Mus musculus Dnah7a (Dynein, axonemal, heavy chain 7A)

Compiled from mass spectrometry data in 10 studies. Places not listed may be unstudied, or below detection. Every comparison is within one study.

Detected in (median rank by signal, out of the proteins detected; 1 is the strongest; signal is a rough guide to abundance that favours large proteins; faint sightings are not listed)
• cancer-associated fibroblasts  #760 of 5500 (1 study)
• sperm  #2000 of 4600 (2 studies, 1800 to 2100)
• CGR8 cells  #2700 of 6000 (1 study)
• peritoneal exudate cells  #2500 of 4700 (1 study)
• lineage-negative bone marrow cells  #2400 of 4000 (1 study)
• peritoneal mast cells  #3000 of 4700 (1 study)
• hippocampal neurons  #4200 of 8000 (1 study)

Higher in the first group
• old (24 months) vs young (3 months) — whole lung of C57BL/6 mice — quantified only in old (n=4)

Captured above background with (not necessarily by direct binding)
• PSD95 turboID vs no turboID — streptavidin pull-downs of biotinylated proteins from mouse cortical neurons — quantified only in PSD95 turboID (n=2)
• BirA*-LSD1 pull-down vs BirA*-NLS, retinoic acid for 24 h — streptavidin pull-downs from mouse embryonic stem cells stably expressing BirA* fusion proteins — 4x (n=4)